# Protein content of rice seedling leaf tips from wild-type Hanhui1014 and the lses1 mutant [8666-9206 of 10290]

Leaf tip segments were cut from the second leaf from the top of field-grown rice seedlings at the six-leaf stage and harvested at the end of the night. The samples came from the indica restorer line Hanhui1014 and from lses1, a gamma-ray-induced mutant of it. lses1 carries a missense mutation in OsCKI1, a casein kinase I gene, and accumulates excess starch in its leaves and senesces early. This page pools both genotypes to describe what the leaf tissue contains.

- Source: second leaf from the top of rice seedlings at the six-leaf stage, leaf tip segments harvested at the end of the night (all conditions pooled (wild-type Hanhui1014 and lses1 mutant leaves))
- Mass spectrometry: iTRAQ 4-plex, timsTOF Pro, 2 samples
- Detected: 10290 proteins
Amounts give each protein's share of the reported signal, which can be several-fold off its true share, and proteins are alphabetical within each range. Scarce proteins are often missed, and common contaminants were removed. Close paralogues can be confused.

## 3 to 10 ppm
A0A0E0FFQ2 (Uncharacterized protein); A0A0E0FFQ3 (Uncharacterized protein); A0A0E0FG16 (KOW domain-containing protein); A0A0E0FGI1 (Carboxypeptidase); A0A0E0FGT5 (NAB domain-containing protein); A0A0E0FK81 (Tubulin beta chain); A0A0E0FKG0 (S-adenosylmethionine synthase); A0A0E0FKS6 (Methyltransferase type 11 domain-containing protein); A0A0E0FLV8 (Histone H2B); A0A0E0FNE0 (AAA+ ATPase domain-containing protein); A0A0E0FPK1 (Protein kinase domain-containing protein); A0A0E0FPK3 (Protein kinase domain-containing protein); A0A0E0FRK2 (Protein PLASTID MOVEMENT IMPAIRED 2); A0A0E0FS07 (Peptidase M16 N-terminal domain-containing protein); A0A0E0FST7 (PARP-type domain-containing protein); A0A0E0FT31 (Dihydroorotase, mitochondrial); A0A0E0FVJ6 (cysteine dioxygenase); A0A0E0FVP9 (mannose-1-phosphate guanylyltransferase); A0A0E0FW74 (Guanosine nucleotide diphosphate dissociation inhibitor); A0A0E0FXH2 (Uncharacterized protein); A0A0E0FYA2 (Aspartokinase); A0A0E0FZZ3 (Uncharacterized protein); A0A0E0G172 (Mitogen-activated protein kinase); A0A0E0G2B7 (Uroporphyrinogen-III synthase); A0A0E0G2V2 (Arf-GAP domain-containing protein); A0A0E0G2V3 (Arf-GAP domain-containing protein); A0A0E0G3F5 (DNA/RNA-binding protein Alba-like domain-containing protein).
A0A0E0G3F6 (DNA/RNA-binding protein Alba-like domain-containing protein); A0A0E0G3J0 (Serine-threonine kinase receptor-associated protein); A0A0E0G7Y8 (Importin N-terminal domain-containing protein); A0A0E0G874 (B30.2/SPRY domain-containing protein); A0A0E0GA57 (Proteasome subunit alpha type); A0A0E0GAW7 (Uncharacterized protein); A0A0E0GBR8 (Methyltransferase type 11 domain-containing protein); A0A0E0GBX7 (monodehydroascorbate reductase (NADH)); A0A0E0GC03 (TBC1 domain family member 15); A0A0E0GDA6 (Peptidase M16C associated domain-containing protein); A0A0E0GEQ0 (Translation initiation factor eIF2B subunit epsilon); A0A0E0GF72 (ABC transporter domain-containing protein); A0A0E0GF73 (ABC transporter domain-containing protein); A0A0E0GFB1 (Uncharacterized protein); A0A0E0GFY8 (PH domain-containing protein); A0A0E0GI31 (Uncharacterized protein); A0A0E0GIY9 (Purple acid phosphatase); A0A0E0GJM1 (Protein SPA, chloroplastic); A0A0E0GKW9 (Large ribosomal subunit protein uL10c); A0A0E0GL60 (E1 ubiquitin-activating enzyme); A0A0E0GL61 (E1 ubiquitin-activating enzyme); A0A0E0GLE9 (Uncharacterized protein); A0A0E0GMD9 (RING-type domain-containing protein); A0A0E0GR18 (J domain-containing protein); A0A0E0GR19 (J domain-containing protein); A0A0E0GSQ5 (Threonine dehydratase); A0A0E0GT95 (Uncharacterized protein).
A0A0E0GT96 (Uncharacterized protein); A0A0E0GT97 (Uncharacterized protein); A0A0E0GU41 (TIP41-like protein); A0A0E0GUM4 (Expp1 protein); A0A0E0GUT1 (glucan endo-1,3-beta-D-glucosidase); A0A0E0GV75 (4-coumarate--CoA ligase); A0A0E0GW59 (Receptor-like serine/threonine-protein kinase); A0A0E0GWJ5 (Uncharacterized protein); A0A0E0GWU4 (Uncharacterized protein); A0A0E0GWU5 (Uncharacterized protein); A0A0E0GWU6 (Uncharacterized protein); A0A0E0GWU7 (Uncharacterized protein); A0A0E0GX14 (Major facilitator superfamily (MFS) profile domain-containing protein); A0A0E0GX23 (D-isomer specific 2-hydroxyacid dehydrogenase NAD-binding domain-containing protein); A0A0E0GX25 (D-isomer specific 2-hydroxyacid dehydrogenase NAD-binding domain-containing protein); A0A0E0GY30 (Sedoheptulose-1,7-bisphosphatase, chloroplastic); A0A0E0GYV0 (Glycosyltransferase); A0A0E0GZ54 (DUF642 domain-containing protein); A0A0E0GZP5 (DUF647 domain-containing protein); A0A0E0H1C8 (Calmodulin-binding protein-like); A0A0E0H489 (non-specific serine/threonine protein kinase); A0A0E0H5V0 (Bifunctional inhibitor/plant lipid transfer protein/seed storage helical domain-containing protein); A0A0E0H664 ((S)-2-hydroxy-acid oxidase); A0A0E0H704 (Uncharacterized protein); A0A0E0H8C0 (Methionine S-methyltransferase); A0A0E0H8R9 (P-type Ca(2+) transporter); A0A0E0HAA1 (Glycosyltransferase).
A0A0E0HAG1 (glutamine--tRNA ligase); A0A0E0HBR6 (soluble epoxide hydrolase); A0A0E0HBX0 (RING-type E3 ubiquitin transferase); A0A0E0HC00 (NAD(P)-binding domain-containing protein); A0A0E0HCZ7 (PX domain-containing protein); A0A0E0HF98 (PH domain-containing protein); A0A0E0HGK8 (Calreticulin); A0A0E0HGS4 (Uncharacterized protein); A0A0E0HIH2 (GTP-binding protein); A0A0E0HK22 (superoxide dismutase); A0A0E0HK23 (60S ribosomal protein L13); A0A0E0HLQ4 (Longin domain-containing protein); A0A0E0HMH7 (GBF-interacting protein 1 N-terminal domain-containing protein); A0A0E0HMH8 (GBF-interacting protein 1 N-terminal domain-containing protein); A0A0E0HMH9 (GBF-interacting protein 1 N-terminal domain-containing protein); A0A0E0HMI0 (GBF-interacting protein 1 N-terminal domain-containing protein); A0A0E0HMI1 (GBF-interacting protein 1 N-terminal domain-containing protein); A0A0E0HMI2 (GBF-interacting protein 1 N-terminal domain-containing protein); A0A0E0HMS9 (RRM domain-containing protein); A0A0E0HPH2 (Uncharacterized protein); A0A0E0HQ75 (Esterase); A0A0E0HUW4 (Mitogen-activated protein kinase); A0A0E0HYH8 (Uncharacterized protein); A0A0E0HZ33 (PsbP C-terminal domain-containing protein); A0A0E0I2L1 (Amine oxidase); A0A0E0I2L2 (Amine oxidase); A0A0E0I2M7 (FYVE-type domain-containing protein).
A0A0E0I2Y8 (Esterase); A0A0E0I3D6 (Histone deacetylase); A0A0E0I3F2 (Probable 6-phosphogluconolactonase); A0A0E0I464 (non-specific serine/threonine protein kinase); A0A0E0I465 (non-specific serine/threonine protein kinase); A0A0E0I586 (Adenosine deaminase domain-containing protein); A0A0E0I5M2 (Pectate lyase superfamily protein domain-containing protein); A0A0E0I6H1 (RING-type E3 ubiquitin transferase); A0A0E0I7C4 (MSP domain-containing protein); A0A0E0I8U6 (mannose-1-phosphate guanylyltransferase); A0A0E0I944 (Dethiobiotin synthase); A0A0E0I9P4 (Tobamovirus multiplication protein 2A); A0A0E0IA51 (Cyclase); A0A0E0IA53 (RRM domain-containing protein); A0A0E0IC70 (Dihydrolipoamide acetyltransferase component of pyruvate dehydrogenase complex); A0A0E0IDL6 (Glycosyltransferase); A0A0E0IES3 (Cytochrome b561 and DOMON domain-containing protein); A0A0E0IET5 (Uncharacterized protein); A0A0E0III9 (Thioredoxin domain-containing protein); A0A0E0IIJ0 (Thioredoxin domain-containing protein); A0A0E0IIY4 (Annexin); A0A0E0IK89 (Uncharacterized protein); A0A0E0IK90 (Uncharacterized protein); A0A0E0IKL8 (RRM domain-containing protein); A0A0E0IKN3 (1-aminocyclopropane-1-carboxylate oxidase 1); A0A0E0ILH5 (Large ribosomal subunit protein uL6 alpha-beta domain-containing protein); A0A0E0IM87 (STI1/HOP DP domain-containing protein).
A0A0E0IMP8 (KIB1-4 beta-propeller domain-containing protein); A0A0E0IN28 (PCI domain-containing protein); A0A0E0IPU4 (PRA1 family protein); A0A0E0ISV9 (GS catalytic domain-containing protein); A0A0E0ISZ0 (cysteine--tRNA ligase); A0A0E0IUH0 (Uncharacterized protein); A0A0E0IUH1 (Uncharacterized protein); A0A0E0IV03 (Ketoreductase domain-containing protein); A0A0E0IV04 (Ketoreductase domain-containing protein); A0A0E0IW29 (Mur ligase central domain-containing protein); A0A0E0IWV4 (Mitochondrial carnitine/acylcarnitine carrier-like protein); A0A0E0IYH6 (Homeobox domain-containing protein); A0A0E0J4M3 (U2 snRNP auxiliary factor large subunit); A0A0E0J4M4 (U2 snRNP auxiliary factor large subunit); A0A0E0J4M9 (RRM domain-containing protein); A0A0E0J4U7 (40S ribosomal protein S17); A0A0E0J602 (Chalcone-flavonone isomerase family protein); A0A0E0J7V3 (O-methyltransferase domain-containing protein); A0A0E0J8L0 (DUF1618 domain-containing protein); A0A0E0J8Y2 (C3H1-type domain-containing protein); A0A0E0J8Y3 (C3H1-type domain-containing protein); A0A0E0J9Q6 (3-hydroxyisobutyryl-CoA hydrolase); A0A0E0J9Q7 (3-hydroxyisobutyryl-CoA hydrolase); A0A0E0J9R4 (NmrA-like domain-containing protein); A0A0E0JBU0 (DML1/Misato tubulin domain-containing protein); A6N1Q5 (DNA/RNA-binding protein Alba-like domain-containing protein); A6N1T7 (Ribulose bisphosphate carboxylase small chain c).
ACO1 (1-aminocyclopropane-1-carboxylate oxidase); B0103C08-B0602B01.16 (B0103C08-B0602B01.16 protein); B0616E02-H0507E05.3 (B0616E02-H0507E05.3 protein); B1029H08.30 (Putative Thylakoid lumenal 21.5 kDa protein chloroplast); B1120F06.141 (Peptidase family-like protein); B1142C05.2 (Putative ubiquinol-cytochrome-c reductase); B7E764 (cDNA clone:001-044-F07 full insert sequence); B7EC00 (cDNA clone:J013059F16 full insert sequence); B7ER55 (Beta expansin 3); B7ER70 (cDNA clone:J023145D07 full insert sequence); BIO3-BIO1 (Bifunctional dethiobiotin synthetase/7,8-diamino-pelargonic acid aminotransferase, mitochondrial); CPK12 (Calcium-dependent protein kinase 12); CYL3 (Cyclase-like protein 3); EBR1 (RING-type E3 ubiquitin transferase); EXPB3 (Expansin-B3); F1BLB7 (cysteine dioxygenase); FTSH5 (ATP-dependent zinc metalloprotease FTSH 5, mitochondrial); H0112G12.10 (H0112G12.10 protein); H2B1 (Histone H2B.1); J3SBY5 (Mannose-1-phosphate guanyltransferase 3); J3SHM4 (Mannose-1-phosphate guanyltransferase 4); J3SM96 (Mannose-1-phosphate guanyltransferase 1); K0155C03.21 (Cyclase-like protein); K0155C03.24 (Ribonucleoprotein-like); LOC_Os03g02270 (Expressed protein); LOC_Os03g11530 (Purple acid phosphatase); LOC_Os03g14040 (Expressed protein).
LOC_Os03g18380 (Os03g0294900 protein); LOC_Os03g21370 (Expressed protein); LOC_Os03g22690 (Nuclear pore protein); LOC_Os03g44900 (Not1 N-terminal domain CCR4-Not complex component family protein expressed); LOC_Os03g50510 (Threonine dehydratase); LOC_Os03g51930 (Expressed protein); LOC_Os03g57690 (Aldehyde oxidase 1 putative expressed); LOC_Os03g59080 (Acyl-activating enzyme 18 putative expressed); LOC_Os03g63290 (Os03g0850000 protein); LOC_Os11g05340 (Transposon protein putative unclassified expressed); LOC_Os11g06020 (Associated with HOX family protein expressed); LOC_Os11g07020 (Fructose-bisphosphate aldolase); LOC_Os11g28104 (Protein kinase domain containing protein expressed); LOC_Os11g41890 (Os11g0637700 protein); LOC_Os11g43750 (Glycoside hydrolase family 28 protein putative expressed); LOC_Os12g02370 (Chalcone-flavonone isomerase family protein); LOC_Os12g12580 (NADP-dependent oxidoreductase P2 putative expressed); LOC_Os12g16220 (Isoflavone reductase putative expressed); LOC_Os12g18120 (Zinc finger C-x8-C-x5-C-x3-H type family protein expressed); LOC_Os12g19430 (ATP synthase epsilon chain putative); LOC_Os12g39650 (Expressed protein); LSM8 (U6 snRNA-associated Sm-like protein LSm8); MDAR1 (Monodehydroascorbate reductase 1, peroxisomal); METK3 (S-adenosylmethionine synthase 3); MPK14 (Mitogen-activated protein kinase); MPK3 (Mitogen-activated protein kinase 3); MPK4 (Mitogen-activated protein kinase 4).
MPK7 (Mitogen-activated protein kinase); MURE (UDP-N-acetylmuramoyl-L-alanyl-D-glutamate--2,6-diaminopimelate ligase MurE homolog, chloroplastic); O22536 (23kDa polypeptide of photosystem II); OJ1001_C01.113 (Guanosine nucleotide diphosphate dissociation inhibitor); OJ1006_A02.21-1 (Os02g0208900 protein); OJ1006_A02.21-2 (Os02g0208900 protein); OJ1008_F08.16 (Os02g0556600 protein); OJ1135_F06.5 (DNA/RNA-binding protein Alba-like domain-containing protein); OJ1136_D12.118 (Os08g0320100 protein); OJ1191_A10.101 (Cytochrome b561 and DOMON domain-containing protein); OJ1365_D05.13 (PRA1 family protein); OJ1699_E05.17 (Os07g0573300 protein); Os01g0101600 (Nuclear protein-like); Os01g0108200 (Os01g0108200 protein); Os01g0128400 (Os01g0128400 protein); Os01g0158200 (Carboxypeptidase); Os01g0191700 (ATP-dependent 6-phosphofructokinase); Os01g0214800 (Os01g0214800 protein); Os01g0251000 (Os01g0251000 protein); Os01g0266500 (Os01g0266500 protein); Os01g0549400 (DEAD-box ATP-dependent RNA helicase 40); Os01g0711100 (Os01g0711100 protein); Os01g0767100 (Os01g0767100 protein); Os01g0771400 (Os01g0771400 protein); Os01g0847200 (Probable mannose-1-phosphate guanylyltransferase 2); Os01g0913100 (Os01g0913100 protein); Os02g0109800 (Kinesin light chain-like protein).
Os02g0119800 (Os02g0119800 protein); Os02g0205400 (Os02g0205400 protein); Os02g0208900 (Os02g0208900 protein); Os02g0460200 (Flowering-promoting factor 1-like protein 3); Os02g0495900 (Os02g0495900 protein); Os02g0634900 (Proteasome subunit alpha type); Os02g0666700 (Os02g0666700 protein); Os02g0709800 (GTPase activating protein-like); Os02g0812400 (Os02g0812400 protein); Os03g0179900 (Probable lipoxygenase 6); Os03g0186950 (Os03g0186950 protein); Os03g0294900 (Os03g0294900 protein); Os03g0610800 (Serpin-ZXB); Os03g0652100 (Not1 N-terminal domain CCR4-Not complex component family protein expressed); Os03g0729100 (Os03g0729100 protein); Os03g0741600 (Os03g0741600 protein); Os03g0760600 (Os03g0760600 protein); Os03g0790900 (Probable aldehyde oxidase 2); Os03g0792800 (Os03g0792800 protein); Os04g0156200 (Os04g0156200 protein); Os04g0305700 (Glycosyltransferase); Os04g0349500 (40S ribosomal protein S8); Os04g0444200 (OSJNBa0058G03.4 protein); Os04g0524400 (OSJNBb0065J09.14 protein); Os04g0542900 (Os04g0542900 protein); Os04g0613300 (OSJNBa0070C17.17 protein); Os04g0661300 (OSJNBa0015K02.19 protein).
Os05g0164100 (Os05g0164100 protein); Os05g0177500 (Glycosyltransferase); Os05g0182800 (Os05g0182800 protein); Os05g0190500 (Os05g0190500 protein); Os05g0273800 (Os05g0273800 protein); Os05g0346100 (Os05g0346100 protein); Os05g0362500 (Os05g0362500 protein); Os05g0404400 (Os05g0404400 protein); Os05g0447000 (Os05g0447000 protein); Os05g0510100 (Os05g0510100 protein); Os05g0564400 (Os05g0564400 protein); Os05g0594900 (U6 snRNA-associated Sm-like protein LSm8); Os06g0109600 (UMP-CMP kinase 1); Os06g0115400 (Superoxide dismutase [Fe] 1, chloroplastic); Os06g0115500 (60S ribosomal protein L13); Os06g0130500 (Peptidyl-prolyl cis-trans isomerase); Os06g0151100 (Os06g0151100 protein); Os06g0174400 (Os06g0174400 protein); Os06g0206100 (Hydroxyproline-rich glycoprotein-like); Os06g0215300 (Os06g0215300 protein); Os06g0219600 (Os06g0219600 protein); Os06g0664300 (Os06g0664300 protein); Os07g0170000 (Os07g0170000 protein); Os07g0190800 (Thioredoxin H2-1); Os07g0275100 (Os07g0275100 protein); Os07g0295800 (Os07g0295800 protein); Os07g0435300 (Os07g0435300 protein).
Os07g0573300 (Os07g0573300 protein); Os07g0602200 (Histone deacetylase); Os07g0604000 (Os07g0604000 protein); Os07g0683900 (Os07g0683900 protein); Os08g0110500 (RING-type E3 ubiquitin transferase); Os08g0133000 (Os08g0133000 protein); Os08g0155100 (Os08g0155100 protein); Os08g0237200 (Probable mannose-1-phosphate guanylyltransferase 3); Os08g0282000 (Os08g0282000 protein); Os08g0431300 (Dihydrolipoamide acetyltransferase component of pyruvate dehydrogenase complex); Os09g0287300 (Os09g0287300 protein); Os09g0394900 (Annexin); Os09g0436900 (Os09g0436900 protein); Os09g0451000 (Os09g0451000 protein); Os09g0513000 (Os09g0513000 protein); Os10g0377400 (Os10g0377400 protein); Os11g0151002 (Os11g0151002 protein); Os11g0470500 (Os11g0470500 protein); Os11g0637700 (Os11g0637700 protein); Os12g0263200 (Isoflavone reductase putative expressed); Os12g0586400 (Os12g0586400 protein); Os21D7 (21D7); OsGME (GDP-mannose-3'' 5''-epimerase); OSIGBa0096F13.5 (Glycosyltransferase); OSIGBa0153E02-OSIGBa0093I20.13 (OSIGBa0153E02-OSIGBa0093I20.13 protein); OsI_00064 (Uncharacterized protein); OsI_00236 (Uncharacterized protein).
OsI_00322 (KOW domain-containing protein); OsI_00556 (NAB domain-containing protein); OsI_00557 (Thioredoxin domain-containing protein); OsI_00888 (GDSL esterase/lipase); OsI_010709 (Histone H2B.1); OsI_01191 (Protein TRIGALACTOSYLDIACYLGLYCEROL 4, chloroplastic); OsI_01309 (Uncharacterized protein); OsI_01426 (Tubulin beta chain); OsI_02369 (RNA helicase); OsI_02523 (AAA+ ATPase domain-containing protein); OsI_025867 (Probable 6-phosphogluconolactonase 2); OsI_02864 (Protein kinase domain-containing protein); OsI_03350 (Uncharacterized protein); OsI_03472 (Uncharacterized protein); OsI_03720 (Dihydroorotase, mitochondrial); OsI_04890 (Uncharacterized protein); OsI_05534 (Uncharacterized protein); OsI_05615 (Uncharacterized protein); OsI_05850 (Mitogen-activated protein kinase); OsI_06285 (DNA/RNA-binding protein Alba-like domain-containing protein); OsI_06306 (Serine-threonine kinase receptor-associated protein); OsI_06312 (Glycosyltransferase); OsI_06328 (Arf-GAP domain-containing protein); OsI_07653 (Uncharacterized protein); OsI_08192 (Proteasome subunit alpha type); OsI_08392 (Uncharacterized protein); OsI_08595 (Methyltransferase type 11 domain-containing protein).
OsI_08630 (monodehydroascorbate reductase (NADH)); OsI_09495 (K Homology domain-containing protein); OsI_09714 (Uncharacterized protein); OsI_10298 (Uroporphyrinogen-III synthase); OsI_10455 (Uncharacterized protein); OsI_10517 (Purple acid phosphatase); OsI_10699 (Uncharacterized protein); OsI_10721 (Uncharacterized protein); OsI_11014 (Methyltransferase type 11 domain-containing protein); OsI_11062 (Large ribosomal subunit protein uL10c); OsI_11561 (Nuclear pore protein); OsI_12833 (Uncharacterized protein); OsI_13378 (Uncharacterized protein); OsI_13623 (TIP41-like protein); OsI_13858 (glucan endo-1,3-beta-D-glucosidase); OsI_13972 (4-coumarate--CoA ligase); OsI_14238 (Receptor-like serine/threonine-protein kinase); OsI_14335 (Uncharacterized protein); OsI_14564 (Uncharacterized protein); OsI_14578 (Uncharacterized protein); OsI_14754 (Uncharacterized protein); OsI_15243 (SCP domain-containing protein); OsI_16040 (Uncharacterized protein); OsI_16057 (3-oxoacyl-[acyl-carrier-protein] synthase); OsI_16697 (Uncharacterized protein); OsI_16834 (EndoU domain-containing protein); OsI_16970 (non-specific serine/threonine protein kinase).
OsI_17361 (Bifunctional inhibitor/plant lipid transfer protein/seed storage helical domain-containing protein); OsI_17367 (Uncharacterized protein); OsI_17778 (Uncharacterized protein); OsI_18241 (P-type Ca(2+) transporter); OsI_18728 (glutamine--tRNA ligase); OsI_19261 (soluble epoxide hydrolase); OsI_19280 (RING-type E3 ubiquitin transferase); OsI_19545 (PX domain-containing protein); OsI_19648 (Uncharacterized protein); OsI_19912 (Uncharacterized protein); OsI_19917 (Uncharacterized protein); OsI_20149 (PH domain-containing protein); OsI_20389 (Uncharacterized protein); OsI_20556 (Calreticulin); OsI_20893 (CRM-domain containing factor CFM3, chloroplastic/mitochondrial); OsI_20991 (Uncharacterized protein); OsI_21335 (UMP-CMP kinase); OsI_21381 (superoxide dismutase); OsI_21382 (60S ribosomal protein L13); OsI_21487 (Peptidyl-prolyl cis-trans isomerase); OsI_21698 (Uncharacterized protein); OsI_21875 (Uncharacterized protein); OsI_22088 (GBF-interacting protein 1 N-terminal domain-containing protein); OsI_24020 (EGF-like calcium-binding domain-containing protein); OsI_24031 (Thioredoxin domain-containing protein); OsI_24344 (Mitogen-activated protein kinase); OsI_25217 (Thioredoxin domain-containing protein).
OsI_25471 (Uncharacterized protein); OsI_25604 (Guanosine nucleotide diphosphate dissociation inhibitor); OsI_25622 (PsbP C-terminal domain-containing protein); OsI_25697 (Uncharacterized protein); OsI_26556 (Amine oxidase); OsI_26566 (FYVE-type domain-containing protein); OsI_26662 (Uncharacterized protein); OsI_26768 (Histone deacetylase); OsI_27202 (Adenosine deaminase domain-containing protein); OsI_27370 (Hydroxyproline-rich glycoprotein family protein); OsI_27558 (RING-type E3 ubiquitin transferase); OsI_27712 (cysteine dioxygenase); OsI_27851 (MSP domain-containing protein); OsI_28352 (mannose-1-phosphate guanylyltransferase); OsI_28414 (Bifunctional dethiobiotin synthetase/7,8-diamino-pelargonic acid aminotransferase, mitochondrial); OsI_28521 (Uncharacterized protein); OsI_28562 (Uncharacterized protein); OsI_28599 (Uncharacterized protein); OsI_28762 (Uncharacterized protein); OsI_29326 (Dihydrolipoamide acetyltransferase component of pyruvate dehydrogenase complex); OsI_29955 (Cytochrome b561 domain-containing protein); OsI_31110 (Uncharacterized protein); OsI_31267 (Annexin); OsI_31502 (Uncharacterized protein); OsI_31599 (1-aminocyclopropane-1-carboxylate oxidase 1); OsI_31831 (60S ribosomal protein l9); OsI_32229 (PCI domain-containing protein).
OsI_32702 (STI1/HOP DP domain-containing protein); OsI_33317 (Ras-related protein Rab11D); OsI_33879 (GS catalytic domain-containing protein); OsI_34144 (Uncharacterized protein); OsI_34292 (Uncharacterized protein); OsI_34607 (Uncharacterized protein); OsI_35129 (Uncharacterized protein); OsI_35198 (Homeobox domain-containing protein); OsI_35637 (Sucrose-phosphate synthase); OsI_36782 (U2 snRNP auxiliary factor large subunit); OsI_36908 (Polygalacturonase); OsI_37230 (Chalcone-flavonone isomerase family protein); OsI_37659 (Transmembrane 9 superfamily member); OsI_38160 (Acid phosphatase); OsI_38918 (Uncharacterized protein); OSJNAb0075K12.31 (DNA-directed RNA polymerase alpha chain putative expressed); OSJNBa0014G15.29 (Threonine dehydratase); OSJNBa0014O06.3 (Os03g0206700 protein); OSJNBa0015N08.1 (Uncharacterized protein); OSJNBa0022D10.2 (Putative RNA polymerase alpha subunit); OSJNBa0029B02.12 (Glycosyltransferase); OSJNBa0061C08.8 (OSJNBa0061C08.8 protein); OSJNBa0070C17.11 (OSJNBa0070C17.11 protein); OSJNBa0075N02.125 (Tubulin-related protein-like); OSJNBa0080E14.9 (OSJNBa0080E14.9 protein); OSJNBb0004G23.4 (OSJNBb0004G23.4 protein); OSJNBb0011H13.4 (Uncharacterized protein).
OSJNBb0013J02.5 (Putative calreticulin protein); OSJNBb0018H10.10 (Histone deacetylase); OSJNBb0033N16.20 (Threonine dehydratase); OSJNBb0043C10.11 (40S ribosomal protein S17 putative expressed); OSJNBb0060J21.19 (Glucan endo-1 3-beta-glucosidase 5 putative expressed); OSJNBb0096E05.17 (OSJNBb0096E05.17 protein); OSJNBb0103I08.16 (OSJNBb0103I08.16 protein); OsJ_00069 (Prolyl endopeptidase); OsJ_00869 (GDSL esterase/lipase); OsJ_01114 (Uncharacterized protein); OsJ_01331 (Tubulin beta chain); OsJ_03216 (Uncharacterized protein); OsJ_04503 (ABC transporter B family member 26, chloroplastic); OsJ_04629 (Aspartokinase); OsJ_05056 (Uncharacterized protein); OsJ_05376 (Mitogen-activated protein kinase); OsJ_07135 (Uncharacterized protein); OsJ_07854 (Uncharacterized protein); OsJ_08959 (ABC transporter domain-containing protein); OsJ_09153 (Uncharacterized protein); OsJ_09696 (Uroporphyrinogen-III synthase); OsJ_10472 (E1 ubiquitin-activating enzyme); OsJ_10849 (Guanosine nucleotide diphosphate dissociation inhibitor); OsJ_12439 (Uncharacterized protein); OsJ_12869 (Expressed protein); OsJ_13374 (Uncharacterized protein); OsJ_13511 (Uncharacterized protein).
OsJ_13524 (Uncharacterized protein); OsJ_14164 (Uncharacterized protein); OsJ_14211 (Glycosyltransferase); OsJ_14930 (Uncharacterized protein); OsJ_15640 (EndoU domain-containing protein); OsJ_16136 (Uncharacterized protein); OsJ_16441 (Uncharacterized protein); OsJ_16928 (P-type Ca(2+) transporter); OsJ_17894 (RING-type E3 ubiquitin transferase); OsJ_18728 (PH domain-containing protein); OsJ_19137 (Calreticulin); OsJ_19328 (Starch synthase chloroplastic/amyloplastic); OsJ_20522 (GBF-interacting protein 1 N-terminal domain-containing protein); OsJ_23828 (PsbP C-terminal domain-containing protein); OsJ_23904 (Uncharacterized protein); OsJ_24116 (DML1/Misato tubulin domain-containing protein); OsJ_24826 (FYVE-type domain-containing protein); OsJ_24961 (Peptidase A1 domain-containing protein); OsJ_25451 (Adenosine deaminase domain-containing protein); OsJ_25616 (Uncharacterized protein); OsJ_26078 (MSP domain-containing protein); OsJ_26734 (Uncharacterized protein); OsJ_27256 (TrmE-type G domain-containing protein); OsJ_30984 (Uncharacterized protein); OsJ_32369 (UDP-N-acetylmuramoyl-L-alanyl-D-glutamate--2,6-diaminopimelate ligase MurE homolog, chloroplastic); OsJ_32982 (Uncharacterized protein); OsJ_34549 (RRM domain-containing protein).
OsJ_35000 (Chalcone-flavonone isomerase family protein); OsJ_35760 (cDNA clone:J013000H23 full insert sequence); P0402A09.11 (p0402A09.11 protein); P0410E11.122 (Pyrophosphate--fructose 6-phosphate 1-phosphotransferase subunit alpha); P0434D08.19 (Protein TRIGALACTOSYLDIACYLGLYCEROL 4, chloroplastic); P0452F04.18-1 (Os02g0826500 protein); P0453B09.16 (Uncharacterized protein); P0480E02.19-2 (Putative ribosomal protein L26); P0496C02.124 (Os07g0661000 protein); P0504A05.27-1 (Putative ribulokinase); P0515G01.13-1 (Os01g0214800 protein); P0663C08.10 (Putative translation initiation factor IF-2); P0665A11.32 (Putative ubiquitin carboxyl-terminal hydrolase 7); PFP-ALPHA (Pyrophosphate--fructose 6-phosphate 1-phosphotransferase subunit alpha); PsbP (Photosystem II extrinsic subunit); PYRC (Dihydroorotase, mitochondrial); Q53Q63 (Transposon protein putative unclassified); Q7XXR5 (Uncharacterized protein); Q8RVS1 (Apospory-associated protein); Q93XG5 (C3meo4); Q9FYP7 (Carboxypeptidase); R40G2 (Ricin B-like lectin R40G2); RPL9 (Large ribosomal subunit protein uL6); SAPK2 (Serine/threonine-protein kinase SAPK2); Sc-ib2 (DUF1618 domain-containing protein); TUBB1 (Tubulin beta-1 chain); U2AF35B (Splicing factor U2af small subunit B).
UROS (Uroporphyrinogen-III synthase, chloroplastic).